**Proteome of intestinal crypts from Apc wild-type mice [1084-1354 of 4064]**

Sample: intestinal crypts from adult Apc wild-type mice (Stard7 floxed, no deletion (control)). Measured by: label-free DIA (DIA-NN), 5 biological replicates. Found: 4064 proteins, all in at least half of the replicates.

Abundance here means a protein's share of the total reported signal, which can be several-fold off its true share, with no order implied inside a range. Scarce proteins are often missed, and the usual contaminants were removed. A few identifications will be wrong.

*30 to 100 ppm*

| Gene name | Name |
| --- | --- |
| Abcb1a | ATP-dependent translocase ABCB1 |
| Abcf1 | ATP-binding cassette sub-family F member 1 |
| Abcf2 | ATP-binding cassette sub-family F member 2 |
| Acsf2 | Medium-chain acyl-CoA ligase ACSF2, mitochondrial |
| Actg2/Acta1 | Actin, gamma-enteric smooth muscle |
| Actn1 | Alpha-actinin-1 |
| Actn3/Actn4/Actn1/… | Alpha-actinin-3 |
| Afg3l2 | Mitochondrial inner membrane m-AAA protease component AFG3L2 |
| Agfg1 | Arf-GAP domain and FG repeat-containing protein 1 |
| Ahctf1 | Protein ELYS |
| Ahsa1 | Activator of 90 kDa heat shock protein ATPase homolog 1 |
| Aldh1a7/Aldh1a1 | Aldehyde dehydrogenase, cytosolic 1 |
| Aldh5a1 | Succinate-semialdehyde dehydrogenase, mitochondrial |
| Aldoc | Fructose-bisphosphate aldolase C |
| Amt | Aminomethyltransferase, mitochondrial |
| Ang4 | Angiogenin-4 |
| Apool | MICOS complex subunit Mic27 |
| Arap1 | Arf-GAP with Rho-GAP domain, ANK repeat and PH domain-containing protein 1 |
| Arfgap2 | ADP-ribosylation factor GTPase-activating protein 2 |
| Arhgap27 | Rho GTPase-activating protein 27 |
| Arhgef1 | Rho guanine nucleotide exchange factor 1 |
| Arpin | Arpin |
| Asph | Aspartyl/asparaginyl beta-hydroxylase |
| Atg3 | Ubiquitin-like-conjugating enzyme ATG3 |
| Atp2a2 | Sarcoplasmic/endoplasmic reticulum calcium ATPase 2 |
| Atp2b1 | Plasma membrane calcium-transporting ATPase 1 |
| Atp5mj | ATP synthase F(0) complex subunit j, mitochondrial |
| Atp6v1e1 | V-type proton ATPase subunit E 1 |
| Atxn2l | Ataxin-2-like protein |
| B4galnt1 | Beta-1,4 N-acetylgalactosaminyltransferase 1 |
| B4galnt2 | Beta-1,4 N-acetylgalactosaminyltransferase 2 |
| Bach1 | Transcription regulator protein BACH1 |
| Brk1 | Protein BRICK1 |
| Ca9 | Carbonic anhydrase 9 |
| Cat | Catalase |
| Cavin3 | Caveolae-associated protein 3 |
| Cc2d1a | Coiled-coil and C2 domain-containing protein 1A |
| Ccdc47 | PAT complex subunit CCDC47 |
| Ccs | Copper chaperone for superoxide dismutase |
| Cct4 | T-complex protein 1 subunit delta |
| Cdkn2aip | CDKN2A-interacting protein |
| Cdv3 | Protein CDV3 |
| Ces2a | Pyrethroid hydrolase Ces2a |
| Ces2g | Carboxylic ester hydrolase |
| Cfl2 | Cofilin-2 |
| Chchd2 | Coiled-coil-helix-coiled-coil-helix domain-containing protein 2 |
| Chchd7 | Coiled-coil-helix-coiled-coil-helix domain-containing protein 7 |
| Cherp | Calcium homeostasis endoplasmic reticulum protein |
| Chgb | Secretogranin-1 |
| Chmp2a | Charged multivesicular body protein 2a |
| Clmn | Calmin |
| Clpx | ATP-dependent clpX-like chaperone, mitochondrial |
| Cmpk2 | UMP-CMP kinase 2, mitochondrial |
| Cnn1 | Calponin-1 |
| Coa5 | Cytochrome c oxidase assembly factor 5 |
| Cobl | Protein cordon-bleu |
| Coq6 | Ubiquinone biosynthesis monooxygenase COQ6, mitochondrial |
| Cox16 | Cytochrome c oxidase assembly protein COX16 homolog, mitochondrial |
| Cracd | Capping protein-inhibiting regulator of actin dynamics |
| Csde1 | Cold shock domain-containing protein E1 |
| Ctcf | Transcriptional repressor CTCF |
| Ctsa | Lysosomal protective protein |
| Cyb5a | Cytochrome b5 |
| Ddx3x | ATP-dependent RNA helicase DDX3X |
| Ddx51 | ATP-dependent RNA helicase DDX51 |
| Dhrs11 | Dehydrogenase/reductase SDR family member 11 |
| Dkc1 | H/ACA ribonucleoprotein complex subunit DKC1 |
| Dnah17 | Dynein axonemal heavy chain 17 |
| Dnajb1 | DnaJ homolog subfamily B member 1 |
| Dnajb11 | DnaJ homolog subfamily B member 11 |
| Dnajb6 | DnaJ homolog subfamily B member 6 |
| Dpy30 | Protein dpy-30 homolog |
| Dus3l | tRNA-dihydrouridine(47) synthase [NAD(P)(+)]-like |
| Efl1 | Elongation factor-like GTPase 1 |
| Efnb1 | Ephrin-B1 |
| Eif2a | Eukaryotic translation initiation factor 2A |
| Eif2s2 | Eukaryotic translation initiation factor 2 subunit 2 |
| Emd | Emerin |
| Eps8l2 | Epidermal growth factor receptor kinase substrate 8-like protein 2 |
| Eps8l3 | Epidermal growth factor receptor kinase substrate 8-like protein 3 |
| Esd | S-formylglutathione hydrolase |
| Esrp1 | Epithelial splicing regulatory protein 1 |
| Fabp4 | Fatty acid-binding protein, adipocyte |
| Fdxr | NADPH:adrenodoxin oxidoreductase, mitochondrial |
| Fhl1 | Four and a half LIM domains protein 1 |
| Fmo5 | Flavin-containing monooxygenase 5 |
| Gclc | Glutamate--cysteine ligase catalytic subunit |
| Gclm | Glutamate--cysteine ligase regulatory subunit |
| Gfpt1 | Glutamine--fructose-6-phosphate aminotransferase [isomerizing] 1 |
| Glipr2 | Golgi-associated plant pathogenesis-related protein 1 |
| Glul | Glutamine synthetase |
| Gne | Bifunctional UDP-N-acetylglucosamine 2-epimerase/N-acetylmannosamine kinase |
| Gnl1 | Guanine nucleotide-binding protein-like 1 |
| Grb7 | Growth factor receptor-bound protein 7 |
| Gsk3b | Glycogen synthase kinase-3 beta |
| Gss | Glutathione synthetase |
| Gusb | Beta-glucuronidase |
| H2ac20/Hist2h2aa1 | Histone H2A type 2-C |
| Hcfc1 | Host cell factor 1 |
| Hexb | Beta-hexosaminidase subunit beta |
| Hexim1 | Protein HEXIM1 |
| Hip1r | Huntingtin-interacting protein 1-related protein |
| Hk2 | Hexokinase-2 |
| Hnrnpll | Heterogeneous nuclear ribonucleoprotein L-like |
| Hoxb13 | Homeobox protein Hox-B13 |
| Hyou1 | Hypoxia up-regulated protein 1 |
| Irf2bp2 | Interferon regulatory factor 2-binding protein 2 |
| Itgb1 | Integrin beta-1 |
| Kgd4 | Alpha-ketoglutarate dehydrogenase component 4 |
| L1cam | Neural cell adhesion molecule L1 |
| Lars1 | Leucine--tRNA ligase, cytoplasmic |
| Ldlrap1 | Low density lipoprotein receptor adapter protein 1 |
| Lims2 | LIM and senescent cell antigen-like-containing domain protein 2 |
| Llgl2 | LLGL scribble cell polarity complex component 2 |
| Lonp1 | Lon protease homolog, mitochondrial |
| Lpo | Lactoperoxidase |
| Lrpap1 | Alpha-2-macroglobulin receptor-associated protein |
| Lss | Lanosterol synthase |
| Luzp1 | Leucine zipper protein 1 |
| Lyrm7 | Complex III assembly factor LYRM7 |
| Macf1 | Microtubule-actin cross-linking factor 1, isoforms 1/2/3/4 |
| Mapk1 | Mitogen-activated protein kinase 1 |
| Mdp1 | Magnesium-dependent phosphatase 1 |
| Me2 | NAD-dependent malic enzyme, mitochondrial |
| Mical1 | [F-actin]-monooxygenase MICAL1 |
| Mki67 | Proliferation marker protein Ki-67 |
| Mrpl18 | Large ribosomal subunit protein uL18m |
| Mrpl19 | Large ribosomal subunit protein bL19m |
| Mrpl23 | Large ribosomal subunit protein uL23m |
| Mrpl27 | Large ribosomal subunit protein bL27m |
| Mrpl46 | Large ribosomal subunit protein mL46 |
| Mrpl53 | Large ribosomal subunit protein mL53 |
| Mrpl9 | Large ribosomal subunit protein bL9m |
| Mthfd1 | C-1-tetrahydrofolate synthase, cytoplasmic |
| Mybbp1a | Myb-binding protein 1A |
| Myef2 | Myelin expression factor 2 |
| Myo1e | Unconventional myosin-Ie |
| Napg | Gamma-soluble NSF attachment protein |
| Ndrg1 | Protein NDRG1 |
| Ndufa4 | Cytochrome c oxidase subunit NDUFA4 |
| Ndufb9 | NADH dehydrogenase [ubiquinone] 1 beta subcomplex subunit 9 |
| Ndufs8 | NADH dehydrogenase [ubiquinone] iron-sulfur protein 8, mitochondrial |
| Necap2 | Adaptin ear-binding coat-associated protein 2 |
| Nfkb2 | Nuclear factor NF-kappa-B p100 subunit |
| Nfs1 | Cysteine desulfurase |
| Nipsnap2 | Protein NipSnap homolog 2 |
| Nono | Non-POU domain-containing octamer-binding protein |
| Nsun2 | RNA cytosine C(5)-methyltransferase NSUN2 |
| Nt5c3a | Cytosolic 5'-nucleotidase 3A |
| Nup214 | Nuclear pore complex protein Nup214 |
| Ocln | Occludin |
| Osbp | Oxysterol-binding protein 1 |
| Paics | Bifunctional phosphoribosylaminoimidazole carboxylase/phosphoribosylaminoimidazole succinocarboxamide synthetase |
| Papss1 | Bifunctional 3'-phosphoadenosine 5'-phosphosulfate synthase 1 |
| Parp1 | Poly [ADP-ribose] polymerase |
| Pcbd1 | Pterin-4-alpha-carbinolamine dehydratase |
| Pde3a | cGMP-inhibited 3',5'-cyclic phosphodiesterase 3A |
| Pet117 | Protein PET117 homolog, mitochondrial |
| Pfdn6 | Prefoldin subunit 6 |
| Pgk2/Pgk1 | Phosphoglycerate kinase 2 |
| Pgm3 | Phosphoacetylglucosamine mutase |
| Pgp | Glycerol-3-phosphate phosphatase |
| Pla2g4c | Cytosolic phospholipase A2 gamma |
| Plbd1 | Phospholipase B-like 1 |
| Plekha6 | Pleckstrin homology domain-containing family A member 6 |
| Plrg1 | Pleiotropic regulator 1 |
| Pnpo | Pyridoxine-5'-phosphate oxidase |
| Pold1 | DNA polymerase delta catalytic subunit |
| Polr2a | DNA-directed RNA polymerase II subunit RPB1 |
| Ppa2 | Inorganic pyrophosphatase 2, mitochondrial |
| Ppm1a | Protein phosphatase 1A |
| Ppp1r12c | Protein phosphatase 1 regulatory subunit 12C |
| Prdx3 | Thioredoxin-dependent peroxide reductase, mitochondrial |
| Prkaa1 | 5'-AMP-activated protein kinase catalytic subunit alpha-1 |
| Prkar1a | cAMP-dependent protein kinase type I-alpha regulatory subunit |
| Prkcd | Protein kinase C delta type |
| Prorsd1 | Prolyl-tRNA synthetase associated domain-containing protein 1 |
| Prpf19 | Pre-mRNA-processing factor 19 |
| Prpf3 | U4/U6 small nuclear ribonucleoprotein Prp3 |
| Prpf6 | Pre-mRNA-processing factor 6 |
| Psma4 | Proteasome subunit alpha type-4 |
| Psmc5 | 26S proteasome regulatory subunit 8 |
| Psmd13 | 26S proteasome non-ATPase regulatory subunit 13 |
| Psmf1 | Proteasome inhibitor PI31 subunit |
| Pten | Phosphatidylinositol 3,4,5-trisphosphate 3-phosphatase and dual-specificity protein phosphatase PTEN |
| Ptms | Parathymosin |
| Pura | Transcriptional activator protein Pur-alpha |
| Purb | Transcriptional regulator protein Pur-beta |
| Pycard | Apoptosis-associated speck-like protein containing a CARD |
| Qars1 | Glutamine--tRNA ligase |
| Qdpr | Dihydropteridine reductase |
| Rab7a | Ras-related protein Rab-7a |
| Rac1 | Ras-related C3 botulinum toxin substrate 1 |
| Rack1 | Small ribosomal subunit protein RACK1 |
| Rae1 | mRNA export factor |
| Rbm42 | RNA-binding protein 42 |
| Rflnb | Refilin-B |
| Rhoc/Rhoa | Rho-related GTP-binding protein RhoC |
| Rnaseh2b | Ribonuclease H2 subunit B |
| Rnaset2a/Rnaset2b | Ribonuclease T2-A |
| Rnf114 | E3 ubiquitin-protein ligase RNF114 |
| Rpl22l1 | Ribosomal protein eL22-like 1 |
| Rps24 | Small ribosomal subunit protein eS24 |
| Rps6ka1/Rps6ka3 | Ribosomal protein S6 kinase alpha-1 |
| Sbf1 | Myotubularin-related protein 5 |
| Scaf11 | SR-related CTD-associated factor 11 |
| Selenoh | Selenoprotein H |
| Selenom | Selenoprotein M |
| Sema4b | Semaphorin-4B |
| Sf1 | Splicing factor 1 |
| Sh3glb2 | Endophilin-B2 |
| Shtn1 | Shootin-1 |
| Sipa1l3 | Signal-induced proliferation-associated 1-like protein 3 |
| Slc12a7 | Solute carrier family 12 member 7 |
| Slc4a7 | Sodium bicarbonate cotransporter 3 |
| Slc9a1 | Sodium/hydrogen exchanger 1 |
| Smarcb1 | SWI/SNF-related matrix-associated actin-dependent regulator of chromatin subfamily B member 1 |
| Smarcc2 | SWI/SNF complex subunit SMARCC2 |
| Smarce1 | SWI/SNF-related matrix-associated actin-dependent regulator of chromatin subfamily E member 1 |
| Smc2 | Structural maintenance of chromosomes protein 2 |
| Smc3 | Structural maintenance of chromosomes protein 3 |
| Smtn | Smoothelin |
| Snap29 | Synaptosomal-associated protein 29 |
| Snrpa1 | U2 small nuclear ribonucleoprotein A' |
| Snx15 | Sorting nexin-15 |
| Sorbs1 | Sorbin and SH3 domain-containing protein 1 |
| Sp100 | Nuclear autoantigen Sp-100 |
| Srm | Spermidine synthase |
| Srp14 | Signal recognition particle 14 kDa protein |
| Srsf9 | Serine/arginine-rich splicing factor 9 |
| Ssr4 | Translocon-associated protein subunit delta |
| St6galnac6 | Alpha-N-acetylgalactosaminide alpha-2,6-sialyltransferase 6 |
| Stim1 | Stromal interaction molecule 1 |
| Stk39 | STE20/SPS1-related proline-alanine-rich protein kinase |
| Stt3a | Dolichyl-diphosphooligosaccharide--protein glycosyltransferase subunit STT3A |
| Sub1 | Activated RNA polymerase II transcriptional coactivator p15 |
| Suox | Sulfite oxidase, mitochondrial |
| Supt4h1a/Supt4h1b | Transcription elongation factor SPT4-A |
| Svs2 | Seminal vesicle secretory protein 2 |
| Svs4 | Seminal vesicle secretory protein 4 |
| Tamm41 | Phosphatidate cytidylyltransferase, mitochondrial |
| Tardbp | TAR DNA-binding protein 43 |
| Tbcd | Tubulin-specific chaperone D |
| Tcof1 | Treacle protein |
| Tgm2 | Protein-glutamine gamma-glutamyltransferase 2 |
| Tha1 | L-threonine aldolase |
| Timm10 | Mitochondrial import inner membrane translocase subunit Tim10 |
| Tjp1 | Tight junction protein 1 |
| Tmt1b | Thiol S-methyltransferase TMT1B |
| Tpm2 | Tropomyosin beta chain |
| Tradd | Tumor necrosis factor receptor type 1-associated DEATH domain protein |
| Trappc1 | Trafficking protein particle complex subunit 1 |
| Trappc8 | Trafficking protein particle complex 8 |
| Tuba1b/Tuba3a/Tuba1a/… | Tubulin alpha-1B chain |
| Tubb2a/Tubb2b | Tubulin beta-2A chain |
| U2af2 | Splicing factor U2AF 65 kDa subunit |
| Uap1l1 | UDP-N-acetylhexosamine pyrophosphorylase-like protein 1 |
| Ufd1 | Ubiquitin recognition factor in ER-associated degradation protein 1 |
| Use1 | Vesicle transport protein USE1 |
| Vma22 | Vacuolar ATPase assembly protein VMA22 |
| Vps36 | Vacuolar protein-sorting-associated protein 36 |
| Vsig10 | V-set and immunoglobulin domain-containing protein 10 |
| Vta1 | Vacuolar protein sorting-associated protein VTA1 homolog |
| Vwa8 | von Willebrand factor A domain-containing protein 8 |
| Yars1 | Tyrosine--tRNA ligase, cytoplasmic |
| Ythdc2 | 3'-5' RNA helicase YTHDC2 |
| Ywhab | 14-3-3 protein beta/alpha |
| Ywhae | 14-3-3 protein epsilon |
| Ywhaq | 14-3-3 protein theta |
| Yy1 | Transcriptional repressor protein YY1 |
| Zc3hav1 | Zinc finger CCCH-type antiviral protein 1 |